# Homo sapiens RHPN1, Rhophilin-1

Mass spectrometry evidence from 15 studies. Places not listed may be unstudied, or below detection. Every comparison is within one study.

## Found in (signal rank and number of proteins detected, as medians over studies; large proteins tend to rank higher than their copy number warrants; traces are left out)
MV4-11 cells: #3700 of 7400 (1 study)
KURAMOCHI cells: #3500 of 5100 (1 study)
MCF7 cells: #4100 of 6100 (4 studies, 1200 to 5600)

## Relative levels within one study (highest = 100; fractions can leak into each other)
MCF7 cells 100, HCC1187 cells 92, HCC1937 cells 78, LCC2 cells 76, down to BT-549 cells 36
SUP-B15 cells 100, TMD5 cells 76, COG-LL-317 cells 69, ALL-PO cells 61, down to TALL-104 cells 14

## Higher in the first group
5 uM brequinar (24 h) vs DMSO — human PaTu-8988T pancreatic cancer cells — 1.5-fold (n=3)
hypoxia vs normoxia, both at pH 6.4 — human SW1222 colorectal cancer cells — 2.3-fold (n=3)

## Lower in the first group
passage 0 vs day 17 of differentiation — human induced pluripotent stem cells differentiated into keratinocytes in culture — quantified only in Day 17 (n=5)
squamous cell carcinoma vs adenocarcinoma — early-stage non-small cell lung cancer tumours — 1.4-fold (n=32)
large cell carcinoma vs adenocarcinoma — early-stage non-small cell lung cancer tumours — 1.4-fold (n=22)
large cell neuroendocrine carcinoma vs adenocarcinoma — early-stage non-small cell lung cancer tumours — 1.4-fold (n=10)
WEHI-092 (6 h) vs DMSO — human MDA-MB-231 breast cancer cells — quantified only in control 6 h (n=5)
IFN-γ (24 h) vs no IFN-γ, both with PTP4A1 siRNA — human NCI-H1944 lung adenocarcinoma cells — 1.4-fold (n=3)
IFN-γ (48 h) vs no IFN-γ, both with PTP4A1 siRNA — human NCI-H1944 lung adenocarcinoma cells — 2.1-fold (n=3)

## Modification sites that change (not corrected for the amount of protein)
S24 phosphorylation (Q8TCX5): 10% serum (10 min) vs untreated — human ML-1 cells — 12-fold lower (n=4)